Title: TG 16:1_16:2_16:0

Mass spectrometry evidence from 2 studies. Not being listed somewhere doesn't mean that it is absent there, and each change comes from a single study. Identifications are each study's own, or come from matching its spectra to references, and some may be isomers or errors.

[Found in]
- blood plasma (Homo sapiens): 1 study
- lung (Mus musculus): 1 study
- lung (Mus musculus with Mycobacterium tuberculosis): 1 study